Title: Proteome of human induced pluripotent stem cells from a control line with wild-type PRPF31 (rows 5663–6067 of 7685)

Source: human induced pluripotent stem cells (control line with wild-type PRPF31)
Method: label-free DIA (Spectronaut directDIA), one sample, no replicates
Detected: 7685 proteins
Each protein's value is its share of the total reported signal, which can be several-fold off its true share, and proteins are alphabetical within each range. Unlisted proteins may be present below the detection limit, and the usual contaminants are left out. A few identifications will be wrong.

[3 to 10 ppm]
ATP-binding cassette sub-family B member 10, mitochondrial (ABCB10)
ATP-binding cassette sub-family C member 5 (ABCC5)
Arf-GAP with coiled-coil, ANK repeat and PH domain-containing protein 1 (ACAP1)
Malonate--CoA ligase ACSF3, mitochondrial (ACSF3)
Disintegrin and metalloproteinase domain-containing protein 17 (ADAM17)
Disintegrin and metalloproteinase domain-containing protein 9 (ADAM9)
ADAMTS-like protein 3 (ADAMTSL3)
N(4)-(beta-N-acetylglucosaminyl)-L-asparaginase (AGA)
Arf-GAP with GTPase, ANK repeat and PH domain-containing protein 1 (AGAP1)
Protein argonaute-3 (AGO3)
Transcription factor Gibbin (AHDC1)
AP-3 complex subunit mu-2 (AP3M2)
AP-5 complex subunit mu-1 (AP5M1)
AP-5 complex subunit zeta-1 (AP5Z1)
Gamma-secretase subunit APH-1A (APH1A)
MICOS complex subunit MIC27 (APOOL)
DCC-interacting protein 13-beta (APPL2)
Brefeldin A-inhibited guanine nucleotide-exchange protein 3 (ARFGEF3)
Arginase-1 (ARG1)
Rho GTPase-activating protein 4 (ARHGAP4)
Rho guanine nucleotide exchange factor 11 (ARHGEF11)
Rho guanine nucleotide exchange factor 12 (ARHGEF12)
Rho guanine nucleotide exchange factor 5 (ARHGEF5)
Rho guanine nucleotide exchange factor 9 (ARHGEF9)
AT-rich interactive domain-containing protein 4A (ARID4A)
Armadillo-like helical domain-containing protein 3 (ARMH3)
ASNSD1 upstream open reading frame protein (ASDURF)
Histone-lysine N-methyltransferase ASH1L (ASH1L)
Astrotactin-1 (ASTN1)
ATPase family AAA domain-containing protein 2 (ATAD2)
Serine/threonine-protein kinase ATR (ATR)
Autism susceptibility gene 2 protein (AUTS2)
Tyrosine-protein kinase receptor UFO (AXL)
N-acetyllactosaminide beta-1,3-N-acetylglucosaminyltransferase 2 (B3GNT2)
Beta-1,4-galactosyltransferase 5 (B4GALT5)
Transcription regulator protein BACH1 (BACH1)
HMG box transcription factor BBX (BBX)
Beclin-1 (BECN1)
Protein bicaudal D homolog 1 (BICD1)
Bridge-like lipid transfer protein family member 3B (BLTP3B)
Bisphosphoglycerate mutase (BPGM)
Bromodomain-containing protein 9 (BRD9)
Protein Njmu-R1 (C17orf75)
Uncharacterized protein C3orf38 (C3orf38)
Cell adhesion molecule 4 (CADM4)
Calcium-binding and coiled-coil domain-containing protein 1 (CALCOCO1)
Calcium/calmodulin-dependent protein kinase type II subunit gamma (CAMK2G)
Calmodulin-regulated spectrin-associated protein 2 (CAMSAP2)
Protein CASC3 (CASC3)
Coiled-coil domain-containing protein 138 (CCDC138)
Coiled-coil domain-containing protein 32 (CCDC32)
Coiled-coil domain-containing protein 90B, mitochondrial (CCDC90B)
Coiled-coil domain-containing protein 93 (CCDC93)
Cyclin-L2 (CCNL2)
Cyclin-T2 (CCNT2)
OX-2 membrane glycoprotein (CD200)
CD44 antigen (CD44)
Complement decay-accelerating factor (CD55)
Cdc42 effector protein 3 (CDC42EP3)
Cdc42 effector protein 4 (CDC42EP4)
Cell division cycle-associated protein 3 (CDCA3)
Cyclin-dependent kinase 17 (CDK17)
CDK5 regulatory subunit-associated protein 2 (CDK5RAP2)
Phosphatidate cytidylyltransferase 2 (CDS2)
Centromere protein K (CENPK)
Centrosomal protein of 135 kDa (CEP135)
Centrosomal protein of 76 kDa (CEP76)
Centrosomal protein of 78 kDa (CEP78)
Choline/ethanolaminephosphotransferase 1 (CEPT1)
Ceramide synthase 6 (CERS6)
Coiled-coil-helix-coiled-coil-helix domain-containing protein 5 (CHCHD5)
Charged multivesicular body protein 6 (CHMP6)
Chondroitin sulfate synthase 1 (CHSY1)
Protein Churchill (CHURC1)
Protein capicua homolog (CIC)
Dual specificity protein kinase CLK2 (CLK2)
Bis(monoacylglycero)phosphate synthase CLN5 (CLN5)
Metal transporter CNNM2 (CNNM2)
CCR4-NOT transcription complex subunit 6 (CNOT6)
Protein cordon-bleu (COBL)
Collagen alpha-1(IV) chain (COL4A1)
NADPH-dependent 3-demethoxyubiquinone 3-hydroxylase, mitochondrial (COQ7)
Protein cereblon (CRBN)
Beta/gamma crystallin domain-containing protein 1 (CRYBG1)
Cortactin-binding protein 2 (CTTNBP2)
Cytochrome P450 2U1 (CYP2U1)
DDB1- and CUL4-associated factor 15 (DCAF15)
DDB1- and CUL4-associated factor 5 (DCAF5)
DCN1-like protein 3 (DCUN1D3)
ATP-dependent DNA helicase DDX11 (DDX11)
Probable ATP-dependent RNA helicase DDX59 (DDX59)
Peroxisomal 2,4-dienoyl-CoA reductase [(3E)-enoyl-CoA-producing] (DECR2)
DEP domain-containing protein 7 (DEPDC7)
DNA fragmentation factor subunit beta (DFFB)
Diacylglycerol kinase zeta (DGKZ)
Dehydrogenase/reductase SDR family member 11 (DHRS11)
Distal membrane-arm assembly complex protein 2 (DMAC2)
5-hydroxymethyl-dUMP N-hydrolase (DNPH1)
Dipeptidase 1 (DPEP1)
tRNA-dihydrouridine(20) synthase [NAD(P)+]-like (DUS2)
Cytoplasmic dynein 2 intermediate chain 2 (DYNC2I2)
Transcription factor E2F4 (E2F4)
E2F-associated phosphoprotein (EAPP)
Endonuclease/exonuclease/phosphatase family domain-containing protein 1 (EEPD1)
Eukaryotic translation initiation factor 4E-binding protein 2 (EIF4EBP2)
Embigin (EMB)
ER membrane protein complex subunit 9 (EMC9)
Endoplasmic reticulum-Golgi intermediate compartment protein 2 (ERGIC2)
Glutamate-rich protein 1 (ERICH1)
Endogenous retroviral envelope protein HEMO (ERVMER34-1)
Protein FAM193A (FAM193A)
Protein FAM91A1 (FAM91A1)
Fanconi anemia group A protein (FANCA)
Fibrosin-1-like protein (FBRSL1)
F-box only protein 17 (FBXO17)
F-box only protein 3 (FBXO3)
F-BAR domain only protein 2 (FCHO2)
Tyrosine-protein kinase Fer (FER)
FH2 domain-containing protein 1 (FHDC1)
Peptidyl-prolyl cis-trans isomerase FKBP14 (FKBP14)
FK506-binding protein-like (FKBPL)
Fructosamine-3-kinase (FN3K)
Fibronectin type III domain-containing protein 3B (FNDC3B)
Forkhead box protein O1 (FOXO1)
Folylpolyglutamate synthase, mitochondrial (FPGS)
GDP-fucose protein O-fucosyltransferase 4 (FUT11)
GRB2-associated-binding protein 1 (GAB1)
Gamma-aminobutyric acid receptor subunit beta-3 (GABRB3)
GATA zinc finger domain-containing protein 1 (GATAD1)
Non-lysosomal glucosylceramidase (GBA2)
Ganglioside-induced differentiation-associated protein 2 (GDAP2)
Glycerophosphoinositol inositolphosphodiesterase GDPD2 (GDPD2)
FAD-linked sulfhydryl oxidase ALR (GFER)
GEM-interacting protein (GMIP)
Guanine nucleotide-binding protein G(I)/G(S)/G(O) subunit gamma-2 (GNG2)
Golgi integral membrane protein 4 (GOLIM4)
GON-4-like protein (GON4L)
G patch domain-containing protein 1 (GPATCH1)
Vasculin-like protein 1 (GPBP1L1)
G-protein coupled receptor-associated sorting protein 2 (GPRASP2)
G-protein coupled receptor family C group 5 member C (GPRC5C)
Glutathione S-transferase theta-1 (GSTT1)
GDH/6PGL endoplasmic bifunctional protein (H6PD)
HAUS augmin-like complex subunit 2 (HAUS2)
Huntingtin-interacting protein 1-related protein (HIP1R)
HIRA-interacting protein 3 (HIRIP3)
Iron-sulfur cluster co-chaperone protein HscB (HSCB)
Intercellular adhesion molecule 1 (ICAM1)
Little elongation complex subunit 2 (ICE2)
Intraflagellar transport protein 46 homolog (IFT46)
Intraflagellar transport protein 52 homolog (IFT52)
Inhibitor of growth protein 1 (ING1)
Inhibitor of growth protein 5 (ING5)
Chromatin-remodeling ATPase INO80 (INO80)
Integrator complex subunit 6-like (INTS6L)
Iron-sulfur cluster assembly 1 homolog, mitochondrial (ISCA1)
Interferon-stimulated 20 kDa exonuclease-like 2 (ISG20L2)
KICSTOR complex protein ITFG2 (ITFG2)
Integrin alpha-2 (ITGA2)
Integral membrane protein 2A (ITM2A)
KN motif and ankyrin repeat domain-containing protein 1 (KANK1)
Cysteine-rich protein 2-binding protein (KAT14)
Histone acetyltransferase KAT2A (KAT2A)
Histone acetyltransferase KAT6B (KAT6B)
Kelch repeat and BTB domain-containing protein 4 (KBTBD4)
BTB/POZ domain-containing protein KCTD9 (KCTD9)
Keratinocyte differentiation factor 1 (KDF1)
Lysine-specific demethylase 5A (KDM5A)
Lysine-specific demethylase 5B (KDM5B)
Lysine-specific demethylase 6A (KDM6A)
Bifunctional peptidase and arginyl-hydroxylase JMJD5 (KDM8)
Kinesin-like protein KIF13B (KIF13B)
Kinesin-like protein KIF21B (KIF21B)
Kinesin-like protein KIF3C (KIF3C)
Kinesin light chain 3 (KLC3)
Kelch domain-containing protein 7A (KLHDC7A)
Kelch-like protein 12 (KLHL12)
Laminin subunit alpha-1 (LAMA1)
Laminin subunit alpha-5 (LAMA5)
Leukocyte receptor cluster member 1 (LENG1)
Galectin-3 (LGALS3)
Galectin-8 (LGALS8)
LIM domain kinase 2 (LIMK2)
Serine/threonine-protein kinase LMTK2 (LMTK2)
Leucine-rich repeat and calponin homology domain-containing protein 4 (LRCH4)
Leucine-rich repeat-containing protein 14 (LRRC14)
Latexin (LXN)
Amine oxidase [flavin-containing] A (MAOA)
Mitogen-activated protein kinase kinase kinase 2 (MAP3K2)
MAP7 domain-containing protein 2 (MAP7D2)
Serine/threonine-protein kinase MARK1 (MARK1)
Methionine--tRNA ligase, mitochondrial (MARS2)
Colorectal mutant cancer protein (MCC)
Calcium uniporter regulatory subunit MCUb, mitochondrial (MCUB)
Mitochondrial calcium uniporter regulator 1 (MCUR1)
Enoyl-[acyl-carrier-protein] reductase, mitochondrial (MECR)
Mediator of RNA polymerase II transcription subunit 18 (MED18)
Sodium-dependent glucose transporter 1 (MFSD4B)
[F-actin]-monooxygenase MICAL3 (MICAL3)
MICAL-like protein 1 (MICALL1)
Mitochondrial dynamics protein MIEF1 (MIEF1)
Mitochondrial dynamics protein MID49 (MIEF2)
MIT domain-containing protein 1 (MITD1)
MOB kinase activator 3B (MOB3B)
Molybdenum cofactor biosynthesis protein 1 (MOCS1)
Vacuolar fusion protein MON1 homolog B (MON1B)
Motile sperm domain-containing protein 1 (MOSPD1)
NADH-ubiquinone oxidoreductase chain 4 (MT-ND4)
Methionyl-tRNA formyltransferase, mitochondrial (MTFMT)
Methylenetetrahydrofolate reductase (NADPH) (MTHFR)
Translation initiation factor IF-2, mitochondrial (MTIF2)
Mitochondrial nucleoid-associated protein 1 (MTNAP1)
Mitochondrial ubiquitin ligase activator of NFKB 1 (MUL1)
NGFI-A-binding protein 2 (NAB2)
Nuclear prelamin A recognition factor (NARF)
ATP-dependent (S)-NAD(P)H-hydrate dehydratase (NAXD)
Neurofilament light polypeptide (NEFL)
Serine/threonine-protein kinase Nek1 (NEK1)
Serine/threonine-protein kinase Nek4 (NEK4)
Nuclear factor of activated T-cells 5 (NFAT5)
Transcriptional repressor NF-X1 (NFX1)
NHS-like protein 2 (NHSL2)
Nucleolar protein 12 (NOL12)
GATOR1 complex protein NPRL3 (NPRL3)
Non-structural maintenance of chromosomes element 1 homolog (NSMCE1)
Protein N-terminal asparagine amidohydrolase (NTAN1)
Iron-sulfur cluster transfer protein NUBPL (NUBPL)
5-oxoprolinase (OPLAH)
Oxysterol-binding protein-related protein 3 (OSBPL3)
Oxidation resistance protein 1 (OXR1)
Endoplasmic reticulum protein SC65 (P3H4)
Polyadenylate-binding protein-interacting protein 2 (PAIP2)
InaD-like protein (PATJ)
Protein PAXX (PAXX)
Pre-B-cell leukemia transcription factor 1 (PBX1)
[Pyruvate dehydrogenase [acetyl-transferring]]-phosphatase 2, mitochondrial (PDP2)
p53 and DNA damage-regulated protein 1 (PDRG1)
All trans-polyprenyl-diphosphate synthase PDSS1 (PDSS1)
6-phosphofructo-2-kinase/fructose-2,6-bisphosphatase 3 (PFKFB3)
6-phosphofructo-2-kinase/fructose-2,6-bisphosphatase 4 (PFKFB4)
GPI-N-acetylgalactosamine transferase PGAP4 (PGAP4)
Post-GPI attachment to proteins factor 6 (PGAP6)
Pyroglutamyl-peptidase 1 (PGPEP1)
Phosphatidylinositol 4-kinase beta (PI4KB)
E3 SUMO-protein ligase PIAS1 (PIAS1)
Phosphatidylinositol 3-kinase regulatory subunit alpha (PIK3R1)
Membrane-associated tyrosine- and threonine-specific cdc2-inhibitory kinase (PKMYT1)
1-phosphatidylinositol 4,5-bisphosphate phosphodiesterase gamma-2 (PLCG2)
Pleckstrin homology domain-containing family A member 1 (PLEKHA1)
Pleckstrin homology domain-containing family A member 6 (PLEKHA6)
Pleckstrin homology domain-containing family G member 2 (PLEKHG2)
Pleckstrin homology domain-containing family G member 4B (PLEKHG4B)
Phospholipid phosphatase 1 (PLPP1)
Phospholipid transfer protein (PLTP)
Xaa-Arg dipeptidase (PM20D2)
Patatin-like phospholipase domain-containing protein 4 (PNPLA4)
POC1 centriolar protein homolog A (POC1A)
DNA-directed RNA polymerase II subunit GRINL1A (POLR2M)
Protein O-linked-mannose beta-1,4-N-acetylglucosaminyltransferase 2 (POMGNT2)
Serum paraoxonase/arylesterase 2 (PON2)
Protection of telomeres protein 1 (POT1)
Peptidyl-prolyl cis-trans isomerase C (PPIC)
Protein phosphatase 1 regulatory subunit 12C (PPP1R12C)
Serine/threonine-protein phosphatase 2A 55 kDa regulatory subunit B delta isoform (PPP2R2D)
Inactive tyrosine-protein kinase PRAG1 (PRAG1)
5'-AMP-activated protein kinase subunit beta-1 (PRKAB1)
cAMP-dependent protein kinase type I-beta regulatory subunit (PRKAR1B)
PRKR-interacting protein 1 (PRKRIP1)
Protein arginine N-methyltransferase 6 (PRMT6)
Proline-rich protein 11 (PRR11)
Protein PRR14L (PRR14L)
Phosphatidylglycerophosphatase and protein-tyrosine phosphatase 1 (PTPMT1)
Tyrosine-protein phosphatase non-receptor type 6 (PTPN6)
6-pyruvoyl tetrahydrobiopterin synthase (PTS)
Uncharacterized protein FLJ45252 (Q6ZSR9)
R3H and coiled-coil domain-containing protein 1 (R3HCC1)
Ras-related protein Rab-33A (RAB33A)
Ras-related protein Rab-38 (RAB38)
Ras-related protein Rab-3C (RAB3C)
Rab GTPase-binding effector protein 2 (RABEP2)
Rab GTPase-activating protein 1-like (RABGAP1L)
DNA repair and recombination protein RAD54B (RAD54B)
Ral GTPase-activating protein subunit alpha-1 (RALGAPA1)
Ras-specific guanine nucleotide-releasing factor RalGPS2 (RALGPS2)
Ras GTPase-activating protein nGAP (RASAL2)
Ras association domain-containing protein 7 (RASSF7)
RB1-inducible coiled-coil protein 1 (RB1CC1)
RNA-binding protein 45 (RBM45)
Rabenosyn-5 (RBSN)
Receptor expression-enhancing protein 3 (REEP3)
Arginine-glutamic acid dipeptide repeats protein (RERE)
E3 ubiquitin-protein ligase RFWD3 (RFWD3)
Regulatory factor X-associated protein (RFXAP)
RANBP2-like and GRIP domain-containing protein 8 (RGPD8)
Receptor-interacting serine/threonine-protein kinase 2 (RIPK2)
RecQ-mediated genome instability protein 1 (RMI1)
E3 ubiquitin-protein ligase RNF13 (RNF13)
E3 ubiquitin-protein ligase RNF149 (RNF149)
RNA-binding region-containing protein 3 (RNPC3)
Putative RNA polymerase II subunit B1 CTD phosphatase RPAP2 (RPAP2)
SEC14-like protein 1 (SEC14L1)
Selenocysteine insertion sequence-binding protein 2 (SECISBP2)
Sideroflexin-4 (SFXN4)
SHC SH2 domain-binding protein 1 (SHCBP1)
Nucleotide exchange factor SIL1 (SIL1)
Solute carrier family 12 member 4 (SLC12A4)
Sodium-dependent phosphate transporter 2 (SLC20A2)
Mitochondrial carnitine/acylcarnitine carrier protein (SLC25A20)
Mitochondrial adenyl nucleotide antiporter SLC25A25 (SLC25A25)
Solute carrier family 25 member 33 (SLC25A33)
Solute carrier family 26 member 6 (SLC26A6)
Long-chain fatty acid transport protein 1 (SLC27A1)
Zinc transporter 7 (SLC30A7)
Solute carrier family 35 member E1 (SLC35E1)
Cystine/glutamate transporter (SLC7A11)
Sodium/hydrogen exchanger 1 (SLC9A1)
Schlafen family member 11 (SLFN11)
Mothers against decapentaplegic homolog 3 (SMAD3)
SNF-related serine/threonine-protein kinase (SNRK)
Sorting nexin-24 (SNX24)
Sorting nexin-33 (SNX33)
Transcription factor SOX-13 (SOX13)
Spermatogenesis-associated protein 33 (SPATA33)
Suppressor of tumorigenicity 7 protein (ST7)
Signal transducing adapter molecule 2 (STAM2)
Signal-transducing adaptor protein 2 (STAP2)
StAR-related lipid transfer protein 3 (STARD3)
SCL-interrupting locus protein (STIL)
Stromal interaction molecule 1 (STIM1)
Serine/threonine-protein kinase 25 (STK25)
Syntaxin-1B (STX1B)
Sulfotransferase 1A3 (SULT1A3/SULT1A4)
ATPase SWSAP1 (SWSAP1)
Synaptojanin-2 (SYNJ2)
Synergin gamma (SYNRG)
Transforming acidic coiled-coil-containing protein 1 (TACC1)
Transcriptional adapter 2-beta (TADA2B)
Transcription initiation factor TFIID subunit 10 (TAF10)
TATA box-binding protein-associated factor RNA polymerase I subunit B (TAF1B)
Threonine--tRNA ligase 2, cytoplasmic (TARS3)
Transcobalamin-2 (TCN2)
T-complex protein 11-like protein 1 (TCP11L1)
Transcriptional enhancer factor TEF-4 (TEAD2)
Teneurin-3 (TENM3)
Calcineurin B homologous protein 3 (TESC)
Testis-expressed protein 30 (TEX30)
Alpha-globin transcription factor CP2 (TFCP2)
52 kDa repressor of the inhibitor of the protein kinase (THAP12)
Fructose-2,6-bisphosphatase TIGAR (TIGAR)
Complex I assembly factor TIMMDC1, mitochondrial (TIMMDC1)
Transmembrane protein 131 (TMEM131)
BOS complex subunit TMEM147 (TMEM147)
Transmembrane protein 183A (TMEM183A)
Transmembrane protein 245 (TMEM245)
Transmembrane protein 59 (TMEM59)
Trimethyllysine dioxygenase, mitochondrial (TMLHE)
Trinucleotide repeat-containing gene 6C protein (TNRC6C)
TOM1-like protein 1 (TOM1L1)
TNF receptor-associated factor 6 (TRAF6)
Trafficking protein particle complex subunit 10 (TRAPPC10)
Short transient receptor potential channel 4 (TRPC4)
Tetratricopeptide repeat protein 39B (TTC39B)
Gamma-tubulin complex component 6 (TUBGCP6)
Tumor suppressor candidate 2 (TUSC2)
Thioredoxin domain-containing protein 15 (TXNDC15)
Tyrosine-protein kinase receptor TYRO3 (TYRO3)
Ubiquitin-conjugating enzyme E2 J1 (UBE2J1)
Ubiquitin-conjugating enzyme E2 Q1 (UBE2Q1)
Ubiquitin-conjugating enzyme E2 variant 2 (UBE2V2)
Serine/threonine-protein kinase ULK1 (ULK1)
RING finger protein unkempt homolog (UNK)
Regulator of nonsense transcripts 3A (UPF3A)
Uridine phosphorylase 1 (UPP1)
Vesicle transport protein USE1 (USE1)
Ubiquitin carboxyl-terminal hydrolase 25 (USP25)
Uronyl 2-sulfotransferase (UST)
von Hippel-Lindau disease tumor suppressor (VHL)
Intermembrane lipid transfer protein VPS13C (VPS13C)
VPS35 endosomal protein-sorting factor-like (VPS35L)
Vacuolar protein sorting-associated protein 8 homolog (VPS8)
Vesicle transport through interaction with t-SNAREs homolog 1A (VTI1A)
Actin-binding protein WASF3 (WASF3)
WW domain-binding protein 4 (WBP4)
WD repeat and FYVE domain-containing protein 3 (WDFY3)
WD repeat-containing protein 20 (WDR20)
WD repeat-containing protein 37 (WDR37)
WD repeat-containing protein 89 (WDR89)
WD repeat-containing protein 91 (WDR91)
Wilms tumor protein 1-interacting protein (WTIP)
Zinc finger and BTB domain-containing protein 2 (ZBTB2)
Zinc finger and BTB domain-containing protein 21 (ZBTB21)
Zinc finger and BTB domain-containing protein 3 (ZBTB3)
Zinc finger CCHC-type and RNA-binding motif-containing protein 1 (ZCRB1)
Palmitoyltransferase ZDHHC17 (ZDHHC17)
Palmitoyltransferase ZDHHC18 (ZDHHC18)
Zinc finger X-chromosomal protein (ZFX)
Zinc finger FYVE domain-containing protein 26 (ZFYVE26)
Zinc finger protein ZIC 3 (ZIC3)
Zinc finger protein 277 (ZNF277)
Zinc finger protein 292 (ZNF292)
Zinc finger protein 330 (ZNF330)
Zinc finger protein 423 (ZNF423)
Zinc finger protein 608 (ZNF608)
Zinc finger protein 625 (ZNF625)
Zinc finger protein 689 (ZNF689)